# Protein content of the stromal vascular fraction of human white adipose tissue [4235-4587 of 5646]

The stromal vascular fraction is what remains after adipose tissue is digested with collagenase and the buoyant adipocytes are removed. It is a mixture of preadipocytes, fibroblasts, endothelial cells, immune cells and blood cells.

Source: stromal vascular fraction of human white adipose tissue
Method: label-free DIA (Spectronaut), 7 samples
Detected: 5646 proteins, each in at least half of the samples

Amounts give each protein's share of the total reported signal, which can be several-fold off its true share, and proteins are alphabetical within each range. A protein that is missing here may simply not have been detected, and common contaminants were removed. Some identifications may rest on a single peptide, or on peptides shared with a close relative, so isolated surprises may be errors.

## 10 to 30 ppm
AAGAB
AARS2
ABCD3
ABR
ACACB
ACOX2
ACY1
ACYP1
ADCY6
AFG2A
AGFG2
ANAPC2
ANAPC7
AP5M1
APLP2
ARAF
ARFGAP2
ARFIP1
ARHGEF10L
ARHGEF12
ATP11C
ATP6V0C
ATP7A
ATPAF1
ATPAF2
BAD
BAG5
BCAS2
BLOC1S3
BLOC1S6
BTK
C4BPB
C8B
C9
CCDC47
CCDC50
CCDC51
CDKN1A
CEP250
CERT1
CHAMP1
CHKB
CIC
CLCN7
CLNS1A
CLPX
CMTM5
CNOT6L
CNOT9
COG1
COG4
COG6
COG8
COMMD9
COPS7B
CORO2B
COX19
CPSF2
CRTAC1
CSTF2T
CYFIP2
DAAM1
DCAF1
DCAF7
DCTPP1
DDRGK1
DDX24
DDX41
DEFA3
DEGS1
DFFA
DGUOK
DHRS11
DNAJA1
DNAJA3
DNMT1
DYNLL2
DYRK1A
EFEMP2
EFL1
ELP2
EMILIN1
ENSEMBL:ENSBTAP00000014147 taurus) 12 kDa protein
ENSG00000254692
ENTPD3
EPHX2
EPM2AIP1
EPS15L1
EPS8
EXOC5
F3
F8
FABP1
FADS3
FAM114A2
FAM50A
FHIP1B
FIP1L1
FLYWCH2
FMC1
FPR1
FUCA2
FXYD1
GADD45GIP1
GALNT1
GBP4
GCOM1
GDAP2
GGA2
GGT7
GINS3
GLRX
GLTP
GOLT1B
GPR107
GRIPAP1
GTF2H2C
GXYLT1
GZMK
HACL1
HDAC7
HNRNPLL
HPF1
HRG
HYPK
IFI30
IFIT5
IFITM2
IGHV3-7
IGSF8
IMP3
INTS13
INTS5
IPO11
IQGAP3
IRF2BP2
IRF9
ISG20
ITGA4
ITIH4
ITPK1
ITPR2
ITPRID2
JMJD6
JPT2
KDM1A
KEAP1
KNG1
LARP1
LCMT1
LMBRD1
LPAR1
LRRC41
LYRM4
MANBA
MAP2K4
MARVELD1
MBLAC2
MCCC2
MCM2
MED14
MED30
MED8
MELTF
METTL16
METTL26
METTL3
MFN1
MFN2
MICU1
MINDY1
MINPP1
MIOS
MKKS
MLKL
MMP24OS
MOCS1
MON2
MPG
MRPL15
MRPL19
MRPL23
MRPL38
MRPL50
MRPS18A
MRPS26
MT-ND4
MT2A
MTIF2
NAA10
NAAA
NADK2
NBEAL2
NCBP3
NOS3
NRDC
NRP2
NSUN4
NT5C3A
NTM
NTPCR
NUBP2
NUDT4B/NUDT4
NUP35
NXT2/NXT1
OCRL
OGT
OPA3
OSBPL1A
OTULIN
P2RX7
PAK1
PAK1IP1
PARN
PARP10
PARP4
PCID2
PCNP
PDE3B
PDXDC1
PDXP
PES1
PEX3
PFKFB1
PGS1
PHKG2
PIK3C3
PIK3R4
PLOD2
PLXNA4
POGLUT2
POLB
POLR1C
POLR2H
POLR2L
POLR3D
PPCDC
PPIF
PPP1R13L
PPP1R8
PPP4R1
PPP4R3A
PPP6R3
PRKAB1
PRKD2
PRORP
PSPH
PTGR3
PTPMT1
PTRH1
PTRH2
PWP2
RAB22A
RAB3GAP1
RAB4A
RAD21
RALBP1
RAP1GDS1
RAPH1
RARRES2
RB1
RBBP9
RBKS
REEP6
RFC2
RFK
RHOG
RNASEH2C
RNF181
RNF213
RNF31
RNMT
RPL7L1
RTN4IP1
SAA1
SAMD9L
SAP30BP
SASH1
SCAF11
SCIN
SEC23B
SERPIND1
SESTD1
SF1
SF3B5
SHC1
SIRT2
SLC12A2
SLC25A35
SLC25A51
SLC33A1
SLC38A10
SLC39A10
SLC4A1AP
SLMAP
SLTM
SMYD5
SNTB1
SNX8
SPARCL1
SPATA20
SPECC1
SPECC1L
SQSTM1
SRGAP2
SSBP2
STARD7
STAU1
STBD1
STX18
SYNPO2
TBC1D24
TBCEL
TFB1M
TFIP11
TGFBR2
TGOLN2
THBD
THOC1
TLR8
TMEM223
TMEM87A
TRAM2
TRAPPC1
TRAPPC10
TRIM22
TRIM4
TSC2
TVP23C/TVP23B
UBE2J1
UCHL1
UEVLD
UFSP2
UNG
USP4
UVRAG
UXS1
VLDLR
VPS4A
VPS51
VPS8
WASHC3
WDR3
WDR36
WDR43
WDR7
XPNPEP2
YTHDF1
ZAP70
ZBTB21
ZC3H4
ZMYND11
ZNF185